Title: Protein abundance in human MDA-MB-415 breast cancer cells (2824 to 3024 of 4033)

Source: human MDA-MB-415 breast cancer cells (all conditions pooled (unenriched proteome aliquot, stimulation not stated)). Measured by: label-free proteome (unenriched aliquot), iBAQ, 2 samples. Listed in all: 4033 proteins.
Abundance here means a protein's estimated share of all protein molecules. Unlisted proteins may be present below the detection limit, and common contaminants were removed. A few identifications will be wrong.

F-box/LRR-repeat protein 18 (FBXL18): 12 ppm; Succinate-semialdehyde dehydrogenase, mitochondrial (ALDH5A1): 12 ppm; WD repeat-containing protein 18 (WDR18): 12 ppm; 60S ribosomal export protein NMD3 (NMD3): 12 ppm; Malonyl-CoA-acyl carrier protein transacylase, mitochondrial (MCAT): 12 ppm; Interferon regulatory factor 2-binding protein 2 (IRF2BP2): 12 ppm; NudC domain-containing protein 1 (NUDCD1): 12 ppm; Ribosomal protein S6 kinase beta-1 (RPS6KB1): 12 ppm; Protein misato homolog 1 (MSTO1): 12 ppm; Sodium/hydrogen exchanger 1 (SLC9A1): 12 ppm; Arylamine N-acetyltransferase 1 (NAT1): 12 ppm; Ras-related protein Rab-4B (RAB4B): 12 ppm; Ras-related protein Rab-9A (RAB9A): 12 ppm; Propionyl-CoA carboxylase alpha chain, mitochondrial (PCCA): 12 ppm.
WW domain-containing adapter protein with coiled-coil (WAC): 12 ppm; Cilia- and flagella-associated protein 298 (CFAP298): 12 ppm, detected in 1 of 2; Protein CIP2A (CIP2A): 12 ppm; CWF19-like protein 1 (CWF19L1): 12 ppm; Rho GTPase-activating protein 18 (ARHGAP18): 12 ppm; Nuclear pore complex protein Nup205 (NUP205): 11 ppm; Cerebral cavernous malformations 2 protein (CCM2): 11 ppm; Rab GTPase-activating protein 1 (RABGAP1): 11 ppm; Huntingtin-interacting protein 1-related protein (HIP1R): 11 ppm; Protein LSM14 homolog B (LSM14B): 11 ppm; Golgin subfamily B member 1 (GOLGB1): 11 ppm; Nuclear pore complex protein Nup153 (NUP153): 11 ppm; Dipeptidyl peptidase 9 (DPP9): 11 ppm; Transmembrane 9 superfamily member (E9PSI1): 11 ppm.
Torsin-1A (TOR1A): 11 ppm; Long-chain fatty acid transport protein 4 (SLC27A4): 11 ppm; Ankyrin repeat and MYND domain-containing protein 2 (ANKMY2): 11 ppm; GDP-fucose protein O-fucosyltransferase 2 (POFUT2): 11 ppm; Glucosamine-6-phosphate deaminase 2 (GNPDA2): 11 ppm; RNA polymerase-associated protein LEO1 (LEO1): 11 ppm; Ribosomal biogenesis protein LAS1L (LAS1L): 11 ppm; Cytotoxic granule associated RNA binding protein TIA1 (TIA1): 11 ppm; Telomeric repeat-binding factor 2 (TERF2): 11 ppm; Cystathionine gamma-lyase (CTH): 11 ppm; Ubiquitin-associated domain-containing protein 1 (UBAC1): 11 ppm; Serine/threonine-protein phosphatase PP1-beta catalytic subunit (PPP1CB): 11 ppm; Putative RNA-binding protein Luc7-like 1 (LUC7L): 11 ppm; Lariat debranching enzyme (DBR1): 11 ppm.
Gigaxonin (GAN): 11 ppm; NEDD8 ultimate buster 1 (NUB1): 11 ppm; TBC1 domain family member 10B (TBC1D10B): 11 ppm; DNA topoisomerase 1 (TOP1): 11 ppm; Brefeldin A-inhibited guanine nucleotide-exchange protein 2 (ARFGEF2): 11 ppm; Galactose mutarotase (GALM): 11 ppm; Signal transducing adapter molecule 2 (STAM2): 11 ppm; Coronin-7 (CORO7): 11 ppm; Transcription factor A, mitochondrial (TFAM): 11 ppm; Protein IWS1 homolog (IWS1): 11 ppm; NFATC2-interacting protein (NFATC2IP): 11 ppm; Methylcrotonoyl-CoA carboxylase subunit alpha, mitochondrial (MCCC1): 11 ppm; Serine/threonine-protein phosphatase PGAM5, mitochondrial (PGAM5): 11 ppm; Small ribosomal subunit protein bS21m (MRPS21): 11 ppm, detected in 1 of 2.
Caspase-2 (CASP2): 11 ppm; Tubulin-specific chaperone D (TBCD): 11 ppm; WW domain-binding protein 11 (WBP11): 11 ppm; G-protein-signaling modulator 2 (GPSM2): 11 ppm; Protein OS-9 (OS9): 11 ppm, detected in 1 of 2; NAD(P)H oxidoreductase RTN4IP1, mitochondrial (RTN4IP1): 11 ppm; Phosphorylase b kinase regulatory subunit alpha, skeletal muscle isoform (PHKA1): 11 ppm; G-patch domain and KOW motifs-containing protein (GPKOW): 11 ppm; Phosphatidate cytidylyltransferase, mitochondrial (TAMM41): 11 ppm; Pyruvate dehydrogenase phosphatase regulatory subunit, mitochondrial (PDPR): 10 ppm; Pre-mRNA 3'-end-processing factor FIP1 (FIP1L1): 10 ppm; RRP12-like protein (RRP12): 10 ppm; ER membrane protein complex subunit 4 (EMC4): 10 ppm, detected in 1 of 2; Anoctamin-1 (ANO1): 10 ppm.
Zinc finger FYVE domain-containing protein 21 (ZFYVE21): 10 ppm; Phosphatidylinositol 3-kinase regulatory subunit alpha (PIK3R1): 10 ppm; Solute carrier family 35 member E1 (SLC35E1): 10 ppm; Pleckstrin homology domain-containing family S member 1 (PLEKHS1): 10 ppm; SWI/SNF-related matrix-associated actin-dependent regulator of chromatin subfamily A member 4 (SMARCA4): 10 ppm; Marginal zone B- and B1-cell-specific protein (MZB1): 10 ppm, detected in 1 of 2; N-acetylglucosamine-6-phosphate deacetylase (AMDHD2): 10 ppm; Bifunctional arginine demethylase and lysyl-hydroxylase JMJD6 (JMJD6): 10 ppm; FHF complex subunit HOOK-interacting protein 2B (FHIP2B): 10 ppm; Coiled-coil domain-containing protein 25 (CCDC25): 10 ppm; Mitochondrial disaggregase (CLPB): 10 ppm; BAG family molecular chaperone regulator 5 (BAG5): 10 ppm; Endoplasmic reticulum junction formation protein lunapark (LNPK): 10 ppm, detected in 1 of 2; Protein LRATD2 (LRATD2): 10 ppm, detected in 1 of 2.
Tripartite motif-containing protein 26 (TRIM26): 10 ppm; 182 kDa tankyrase-1-binding protein (TNKS1BP1): 10 ppm; Sec1 family domain-containing protein 2 (SCFD2): 10 ppm; Rho GTPase-activating protein 5 (ARHGAP5): 10 ppm; Regulator of nonsense transcripts 2 (UPF2): 10 ppm; UDP-glucuronosyltransferase 1A6 (UGT1A6): 10 ppm; Dysbindin (DTNBP1): 10 ppm; Epidermal growth factor receptor substrate 15 (EPS15): 10 ppm; Inactive tyrosine-protein kinase 7 (PTK7): 10 ppm; Striatin (STRN): 10 ppm; Protein transport protein Sec61 subunit alpha isoform 2 (SEC61A2/SEC61A1): 10 ppm; Beta-centractin (ACTR1B): 10 ppm; TBC1 domain family member 9B (TBC1D9B): 10 ppm; Ferritin heavy chain (FTH1): 10 ppm, detected in 1 of 2.
7SK snRNA methylphosphate capping enzyme (MEPCE): 10 ppm; Ubiquitin carboxyl-terminal hydrolase 8 (USP8): 10 ppm; Mitochondrial genome maintenance exonuclease 1 (MGME1): 10 ppm; Prominin-2 (PROM2): 10 ppm; Long-chain fatty acid transport protein 2 (SLC27A2): 9.9 ppm; A-kinase anchor protein 17A (AKAP17A): 9.9 ppm; Tetratricopeptide repeat protein 9A (TTC9): 9.9 ppm; Electrogenic aspartate/glutamate antiporter SLC25A12, mitochondrial (SLC25A12): 9.9 ppm; Sister chromatid cohesion protein PDS5 homolog A (PDS5A): 9.8 ppm; Biogenesis of lysosome-related organelles complex 1 subunit 1 (BLOC1S1): 9.8 ppm; Pescadillo homolog (PES1): 9.8 ppm; Nuclear transcription factor Y subunit gamma (NFYC): 9.8 ppm, detected in 1 of 2; Ketosamine-3-kinase (FN3KRP): 9.8 ppm; Ribonucleoprotein PTB-binding 1 (RAVER1): 9.7 ppm.
28S rRNA (cytosine-C(5))-methyltransferase (NSUN5): 9.7 ppm; 18S rRNA aminocarboxypropyltransferase (TSR3): 9.7 ppm; Reticulon-2 (RTN2): 9.7 ppm; Alpha-adducin (ADD1): 9.7 ppm, detected in 1 of 2; Heterochromatin protein 1-binding protein 3 (HP1BP3): 9.7 ppm; Nucleolar transcription factor 1 (UBTF): 9.7 ppm; Rho-associated protein kinase 2 (ROCK2): 9.7 ppm; Inhibitor of nuclear factor kappa-B kinase-interacting protein (IKBIP): 9.7 ppm; E3 ubiquitin-protein ligase RNF25 (RNF25): 9.6 ppm; Acyl-CoA-binding domain-containing protein 5 (ACBD5): 9.6 ppm; Nuclear distribution protein nudE homolog 1 (NDE1): 9.6 ppm; Rabankyrin-5 (ANKFY1): 9.6 ppm; Alpha-1-antichymotrypsin (SERPINA3): 9.6 ppm; Tripartite motif-containing protein 3 (TRIM3): 9.6 ppm.
Amyloid-beta precursor protein (APP): 9.5 ppm; Density-regulated protein (DENR): 9.5 ppm; F-box only protein 2 (FBXO2): 9.5 ppm, detected in 1 of 2; Inositol polyphosphate 5-phosphatase OCRL (OCRL): 9.5 ppm; Ataxin-7-like protein 3 (ATXN7L3): 9.5 ppm, detected in 1 of 2; Methyl-CpG-binding domain protein 3 (MBD3): 9.5 ppm, detected in 1 of 2; Threonylcarbamoyl-AMP synthase (YRDC): 9.4 ppm, detected in 1 of 2; Cyclin-Y (CCNY): 9.4 ppm; cGMP-specific 3',5'-cyclic phosphodiesterase (PDE5A): 9.4 ppm; Protein transport protein Sec61 subunit gamma (SEC61G): 9.4 ppm, detected in 1 of 2; Septin-10 (SEPTIN10): 9.4 ppm; E3 ubiquitin-protein ligase BRE1B (RNF40): 9.3 ppm; Ribosome biogenesis protein WDR12 (WDR12): 9.3 ppm; Phosphatidylserine decarboxylase proenzyme, mitochondrial (PISD): 9.3 ppm.
Laminin subunit beta-3 (LAMB3): 9.3 ppm; Alpha-crystallin B chain (CRYAB): 9.3 ppm; Rho guanine nucleotide exchange factor 16 (ARHGEF16): 9.3 ppm; Kinesin-like protein KIF2C (KIF2C): 9.2 ppm; Arsenite methyltransferase (AS3MT): 9.2 ppm; Elongator complex protein 3 (ELP3): 9.2 ppm; Retinoic acid receptor responder protein 1 (RARRES1): 9.2 ppm; Uridine-cytidine kinase 2 (UCK2): 9.2 ppm; WASH complex subunit 5 (WASHC5): 9.2 ppm; Retinol dehydrogenase 14 (RDH14): 9.2 ppm; BSD domain-containing protein 1 (BSDC1): 9.2 ppm; ETS-related transcription factor Elf-3 (ELF3/EHF): 9.1 ppm; SRSF protein kinase 2 (SRPK2): 9.1 ppm; Conserved oligomeric Golgi complex subunit 2 (COG2): 9.1 ppm.
Nuclear pore complex protein Nup214 (NUP214): 9.1 ppm; Serine/threonine-protein phosphatase 4 regulatory subunit 2 (PPP4R2): 9.1 ppm; Transcription elongation factor SPT5 (SUPT5H): 9.1 ppm; Exocyst complex component 3 (EXOC3): 9.1 ppm; Mitochondrial import receptor subunit TOM20 homolog (TOMM20): 9 ppm; Armadillo-like helical domain-containing protein 3 (ARMH3): 9 ppm; Proline-rich AKT1 substrate 1 (AKT1S1): 9 ppm, detected in 1 of 2; Peroxisomal bifunctional enzyme (EHHADH): 9 ppm; Hexokinase-2 (HK2): 9 ppm; TOM1-like protein 1 (TOM1L1): 9 ppm; 5-formyltetrahydrofolate cyclo-ligase (MTHFS): 9 ppm; Chromosome-associated kinesin KIF4A (KIF4A): 9 ppm; Cyclic AMP-responsive element-binding protein 1 (CREB1/CREM): 8.9 ppm, detected in 1 of 2; Probable cytosolic iron-sulfur protein assembly protein CIAO1 (CIAO1): 8.9 ppm.
tRNA (guanine-N(7)-)-methyltransferase non-catalytic subunit WDR4 (WDR4): 8.9 ppm, detected in 1 of 2; 7-dehydrocholesterol reductase (DHCR7): 8.9 ppm; Sterile alpha motif domain-containing protein 9 (SAMD9): 8.8 ppm; La-related protein 7 (LARP7): 8.8 ppm; Melanophilin (MLPH): 8.8 ppm, detected in 1 of 2; Paxillin (PXN): 8.8 ppm; Protein VAC14 homolog (VAC14): 8.8 ppm; Exocyst complex component 7 (EXOC7): 8.8 ppm; TBC1 domain family member 22A (TBC1D22A): 8.8 ppm; Protein BRICK1 (BRK1): 8.8 ppm; Arf-GAP domain and FG repeat-containing protein 1 (AGFG1): 8.8 ppm; FMR1-interacting protein NUFIP2 (NUFIP2): 8.8 ppm; Vesicle transport protein USE1 (USE1): 8.7 ppm; Kanadaptin (SLC4A1AP): 8.7 ppm.
Thioredoxin-related transmembrane protein 2 (TMX2): 8.7 ppm; E3 ubiquitin-protein ligase BRE1A (RNF20): 8.6 ppm; TATA-binding protein-associated factor 2N (TAF15): 8.6 ppm; CMP-N-acetylneuraminate-beta-galactosamide-alpha-2,3-sialyltransferase 4 (ST3GAL4): 8.6 ppm; Sulfate transporter (SLC26A2): 8.6 ppm; Ankyrin repeat and KH domain-containing protein 1 (ANKHD1): 8.6 ppm; Cation-independent mannose-6-phosphate receptor (IGF2R): 8.6 ppm; Phosphoinositide 3-kinase regulatory subunit 4 (PIK3R4): 8.5 ppm; Choline dehydrogenase, mitochondrial (CHDH): 8.5 ppm; Late secretory pathway protein AVL9 homolog (AVL9): 8.5 ppm; Cytoplasmic polyadenylation element-binding protein 4 (CPEB4/CPEB2): 8.5 ppm; MRG/MORF4L-binding protein (MRGBP): 8.4 ppm; Proline-rich protein PRCC (PRCC): 8.4 ppm; Sequestosome-1 (SQSTM1): 8.4 ppm.
Aldehyde dehydrogenase, dimeric NADP-preferring (ALDH3A1): 8.4 ppm; Receptor-interacting serine/threonine-protein kinase 1 (RIPK1): 8.4 ppm; ATP-dependent zinc metalloprotease YME1L1 (YME1L1): 8.4 ppm; Scavenger receptor class B member 1 (SCARB1): 8.3 ppm; Zinc finger protein ubi-d4 (DPF2): 8.3 ppm.